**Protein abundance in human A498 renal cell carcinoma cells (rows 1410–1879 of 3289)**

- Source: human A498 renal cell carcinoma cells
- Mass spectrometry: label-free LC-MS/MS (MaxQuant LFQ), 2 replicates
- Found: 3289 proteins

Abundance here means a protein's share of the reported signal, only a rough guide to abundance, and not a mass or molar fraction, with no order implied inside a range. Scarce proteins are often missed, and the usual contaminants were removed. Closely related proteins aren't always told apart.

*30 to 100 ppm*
Gene	Accession
AAMP	Q13685
ABCF3	Q9NUQ8
ABHD10	Q9NUJ1
ABHD14B	Q96IU4
ABI1	Q8IZP0
ACACA	Q13085
ADD1	P35611
ADGRE5	P48960
AGFG1	P52594
ANKFY1	Q9P2R3
AP1B1	Q10567
AP2A2	O94973
AP3M1/AP3M2	Q9Y2T2
APBB1IP	Q7Z5R6
APOBEC3B/APOBEC3A	Q9UH17
ARF5	P84085
ARFGAP1	Q8N6T3
ARFIP1	P53367
ARHGAP17	Q68EM7
ARHGAP29	Q52LW3
ARL3	P36405
ARMT1	Q9H993
ARPC5L	Q9BPX5
ATP2C1	P98194
ATP6V0A1	Q93050
ATP6V0D1	P61421
BAIAP2	Q9UQB8
BAIAP2L1	Q9UHR4
BAZ1B	Q9UIG0
BCAR1	P56945
BTF3L4	Q96K17
BUD31	P41223
BYSL	Q13895
CAMK2D	Q13557
CARM1	Q86X55
CASP8	Q14790
CCAR1	Q8IX12
CCDC124	Q96CT7
CCDC47	Q96A33
CCDC6	Q16204
CDC5L	Q99459
CDK5	Q00535
CEBPZ	Q03701
CHERP	Q8IWX8
CHMP1A	Q9HD42
CHMP5	Q9NZZ3
CIRBP	Q14011
CKS1B	P61024
CLASP1	Q7Z460
CLPTM1	O96005
CLTB	P09497
CMAS	Q8NFW8
CNOT1	A5YKK6
COPS5	Q92905
COX6A1	P12074
COX6C	P09669
CPD	O75976
CPNE1	Q99829
CPOX	P36551
CPPED1	Q9BRF8
CRKL	P46109
CSNK1A1/CSNK1A1L	P48729
CSTF1	Q05048
CTBP2	P56545
CTSA	P10619
CUL2	Q13617
CUL3	Q13618
CYRIA	Q9H0Q0
DAB2	P98082
DBI	P07108
DCBLD2	Q96PD2
DCTN3	O75935
DDX23	Q9BUQ8
DDX27	Q96GQ7
DECR1	Q16698
DERL1	Q9BUN8
DHFR/DHFR2	P00374
DIS3	Q9Y2L1
DLAT	P10515
DNAJB11	Q9UBS4
DNAJC2	Q99543
DNAJC8	O75937
DNAJC9	Q8WXX5
DNPH1	O43598
DPF2/DPF1/DPF3/…	Q92785
DPM1	O60762
DYNC1LI1	Q9Y6G9
DYNC1LI2	O43237
EIF2B1	Q14232
EMD	P50402
EMG1	Q92979
EPB41L3	Q9Y2J2
EPS8	Q12929
ERAP1	Q9NZ08
ERBIN	Q96RT1
ERGIC1	Q969X5
ERLIN2	O94905
ESYT2	A0FGR8
FAF2	Q96CS3
FARSA	Q9Y285
FAS	P25445
FKBP15	Q5T1M5
FKBP9/FKBP9P1	O95302
FLOT1	O75955
FTH1	P02794
GAMT	Q14353
GAPVD1	Q14C86
GAR1	Q9NY12
GATAD2A	Q86YP4
GBA1	P04062
GCLC	P48506
GCSH	P23434
GDF15	Q99988
GEMIN5	Q8TEQ6
GFM1	Q96RP9
GGCT	O75223
GIGYF2	Q6Y7W6
GIPC1/GIPC3	O14908
GLYR1	Q49A26
GMFB	P60983
GNA11/GNAQ/GNA14	P29992
GNE	Q9Y223
GNL3	Q9BVP2
GOLGA3	Q08378
GPC1	P35052
GPRC5A	Q8NFJ5
GRWD1	Q9BQ67
GTF2F1	P35269
HADH	Q16836
HERC4	Q5GLZ8
HEXB	P07686
HGS	O14964
HINT2	Q9BX68
HLA-C	P10321
HMGB3	O15347
HSBP1	O75506
HSDL2	Q6YN16
HSPA14	Q0VDF9
HSPBP1	Q9NZL4
HTATIP2	Q9BUP3
HYPK	Q9NX55
IDH3A	P50213
IDH3B	O43837
IDI1/IDI2	Q13907
IFI16	Q16666
IFI35	P80217
IFIT3	O14879
IGBP1	P78318
IK	Q13123
INF2	Q27J81
IPO4	Q8TEX9
IRF2BP2	Q7Z5L9
ITCH/WWP1/WWP2	Q96J02
ITPA	Q9BY32
KIF23	Q02241
KIRREL1	Q96J84
KPNA1	P52294
LAMTOR1	Q6IAA8
LAMTOR5	O43504
LANCL1	O43813
LBR	Q14739
LETM1	O95202
LIN7C/LIN7B	Q9NUP9
LMAN2	Q12907
LOXL2	Q9Y4K0
LSM14A	Q8ND56
LSM2	Q9Y333
LSM4	Q9Y4Z0
LSM8	O95777
LUC7L3	O95232
LYN/HCK	P07948
MANF	P55145
MAP1LC3B/MAP1LC3B2/MAP1LC3A	Q9GZQ8
MAP2K2	P36507
MAP4K4	O95819
MAPK3/MAPK4/MAPK6	P27361
MCCC2	Q9HCC0
MCFD2	Q8NI22
MCMBP	Q9BTE3
MESD	Q14696
MFGE8	Q08431
MGST3	O14880
MMP14	P50281
MMS19	Q96T76
MOV10	Q9HCE1
MPRIP	Q6WCQ1
MRPL15	Q9P015
MRPL39	Q9NYK5
MRPS22	P82650
MRTO4	Q9UKD2
MTREX	P42285
MXRA7	P84157
NAE1	Q13564
NAXE	Q8NCW5
NCAPG	Q9BPX3
NCLN	Q969V3
NCOA4	Q13772
NDRG3	Q9UGV2
NDUFA4	O00483
NDUFA8	P51970
NDUFB10	O96000
NDUFB9	Q9Y6M9
NDUFS3	O75489
NHP2	Q9NX24
NIFK	Q9BYG3
NIPSNAP1	Q9BPW8
NLN	Q9BYT8
NMD3	Q96D46
NOC2L	Q9Y3T9
NOL6	Q9H6R4
NOSIP	Q9Y314
NOTCH2	Q04721
NPC2	P61916
NPTN	Q9Y639
NR3C1	P04150
NRAS	P01111
NT5C	Q8TCD5
NT5C3A	Q9H0P0
NT5DC1	Q5TFE4
NTMT1	Q9BV86
NTPCR	Q9BSD7
NUCB2	P80303
NUP133	Q8WUM0
NUP153	P49790
NUP160	Q12769
NUP37	Q8NFH4
NUP50	Q9UKX7
NUP54	Q7Z3B4
NUP88	Q99567
NXN	Q6DKJ4
OAS3	Q9Y6K5
OGFR	Q9NZT2
OPA1	O60313
PABPN1/BCL2L2/PABPN1L	Q86U42
PAPSS1	O43252
PAWR	Q96IZ0
PBDC1	Q9BVG4
PCNP	Q8WW12
PCYT1A/PCYT1B	P49585
PDCD10	Q9BUL8
PDHA1/PDHA2	P08559
PDLIM2	Q96JY6
PDS5A	Q29RF7
PGM2	Q96G03
PGM3	O95394
PGP	A6NDG6
PHF6	Q8IWS0
PIN1/PIN1P1	Q13526
PLIN2	Q99541
PMPCB	O75439
PNPO	Q9NVS9
POLDIP2	Q9Y2S7
POLR1C	O15160
POM121C/POMZP3	A8CG34
PPFIBP1	Q86W92
PPIE	Q9UNP9
PPIL1	Q9Y3C6
PPIL3	Q9H2H8
PPME1	Q9Y570
PPP1R12A/PPP1R12B	O14974
PPP1R13L	Q8WUF5
PPP1R14B	Q96C90
PPP1R18	Q6NYC8
PPP6C	O00743
PROCR	Q9UNN8
PRPSAP2	O60256
PSIP1	O75475
PTBP3	O95758
PTGES2	Q9H7Z7
PTPA	Q15257
PTPN11	Q06124
PTPN12	Q05209
PTRH2	Q9Y3E5
PUM3	Q15397
PWP1	Q13610
RAB13/RAB15/RAB3C	P51153
RAB35	Q15286
RAB3GAP2	Q9H2M9
RACGAP1	Q9H0H5
RALA	P11233
RANBP3	Q9H6Z4
RAP1GDS1	P52306
RAVER1	Q8IY67
RBPMS	Q93062
RBX1	P62877
RFC5	P40937
RHPN2/RHPN2P1	Q8IUC4
RIPK2	O43353
RNASET2	O00584
RNF114	Q9Y508
RNF149	Q8NC42
RNF20	Q5VTR2
RO60	P10155
RPA3	P35244
RPRD1B	Q9NQG5
RPS6KA1/RPS6KA2/MAST3/…	Q15418
RRP1	P56182
SAMM50	Q9Y512
SCARB2	Q14108
SEC16A	O15027
SEC61A1/SEC61A2	P61619
SEC61B	P60468
SEMA4B	Q9NPR2
SEPHS1	P49903
SF3B4	Q15427
SF3B5	Q9BWJ5
SH3KBP1	Q96B97
SH3PXD2B/SH3PXD2A	A1X283
SHC1/SHC2	P29353
SHTN1	A0MZ66
SLC16A1	P53985
SLC25A24	Q6NUK1
SLC30A1	Q9Y6M5
SLC4A1AP	Q9BWU0
SMAD3/SMAD9	P84022
SMNDC1	O75940
SNCA/SNCB	P37840
SNRPE	P62304
SNX1	Q13596
SNX12	Q9UMY4
SNX17	Q15036
SNX5	Q9Y5X3
SOD2	P04179
SON	P18583
SPC24	Q8NBT2
SPCS2	Q15005
SPP1	P10451
SRP14	P37108
SRPK1	Q96SB4
SRPRB	Q9Y5M8
SRXN1	Q9BYN0
STAM	Q92783
STAMBP	O95630
STIM1	Q13586
STK24	Q9Y6E0
STT3A	P46977
STT3B	Q8TCJ2
SUCLG1	P53597
SWAP70	Q9UH65
TACO1	Q9BSH4
TBCB	Q99426
TBCE	Q15813
TBRG4	Q969Z0
TCOF1	Q13428
TFAM	Q00059
THBS1	P07996
THUMPD1	Q9NXG2
TIAL1	Q01085
TICAM2/TMED7	Q86XR7
TIMM13	Q9Y5L4
TIMM44	O43615
TIMM50	Q3ZCQ8
TMEM106B	Q9NUM4
TMEM165	Q9HC07
TMEM263	Q8WUH6
TMEM33	P57088
TMEM43	Q9BTV4
TOR1AIP1	Q5JTV8
TPM2	P07951
TRAM1	Q15629
TRIM16/TRIM16L	O95361
TRIM47	Q96LD4
TRIP13	Q15645
TSFM	P43897
TUBG1/TUBG2	P23258
TXNDC9	O14530
UACA	Q9BZF9
UAP1	Q16222
UBA3	Q8TBC4
UBE2C	O00762
UBE2G2	P60604
UBE2O	Q9C0C9
UBE2V2	Q15819
UBE2Z	Q9H832
UBLCP1	Q8WVY7
UCK2/UCK1	Q9BZX2
UFC1	Q9Y3C8
UQCR10	Q9UDW1
UQCRFS1/UQCRFS1P1	P47985
UROD	P06132
USP10	Q14694
USP9X/USP9Y	Q93008
VAMP8	Q9BV40
VBP1	P61758
VTA1	Q9NP79
WBP11	Q9Y2W2
WDFY1	Q8IWB7
WDR36	Q8NI36
WDR5	P61964
WDR75	Q8IWA0
WDR82	Q6UXN9
XPO7	Q9UIA9
XPOT	O43592
YTHDF2	Q9Y5A9
ZMPSTE24	O75844

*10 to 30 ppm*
Gene	Accession
AARSD1	Q9BTE6
ACTR1B	P42025
ADPGK	Q9BRR6
ALDH16A1	Q8IZ83
CMIP	Q8IY22
CPSF3	Q9UKF6
CTBP1	Q13363
DDX56	Q9NY93
DNAJC3	Q13217
DUSP23	Q9BVJ7
EEF1E1	O43324
EMC1	Q8N766
FLOT2	Q14254
FTL	P02792
GOLGB1	Q14789
GPX1	P07203
HDAC1	Q13547
HDGFL2	Q7Z4V5
HEXIM1	O94992
HP1BP3	Q5SSJ5
HTATSF1	O43719
IFT27	Q9BW83
IL18	Q14116
IRS2	Q9Y4H2
JMJD6	Q6NYC1
LARP4	Q71RC2
LDLR	P01130
ME2	P23368
MPDU1	O75352
MT2A/MT1G/MT1M/…	P02795
NACC1	Q96RE7
NDUFA10	O95299
NDUFA6	P56556
NDUFV1	P49821
NSDHL	Q15738
NUP62	P37198
OCIAD1	Q9NX40
OSBP/OSBP2	P22059
OSBPL9	Q96SU4
PITPNA	Q00169
PLRG1	O43660
PPID	Q08752
PPP6R1	Q9UPN7
PRPF31	Q8WWY3
PSMG1	O95456
PVR	P15151
PYCR3	Q53H96
RBM28	Q9NW13
RBM47/RBM46	A0AV96
REXO2	Q9Y3B8
RFC4	P35249
ROCK2	O75116
RPA2	P15927
RPS27L	Q71UM5
SCRIB	Q14160
SEC24A	O95486
SFXN3	Q9BWM7
SNAP23	O00161
SNW1	Q13573
SPECC1	Q5M775
STEAP3	Q658P3
STX4	Q12846
TMEM59	Q9BXS4
TNFRSF10B	O14763
TP53BP1	Q12888
UBXN1	Q04323
USP39	Q53GS9
UTP14A/UTP14C	Q9BVJ6
VAMP7	P51809
VCAM1	P19320
VPS16	Q9H269
VPS4B	O75351
WASHC2A	Q641Q2
WASL	O00401
WDR3	Q9UNX4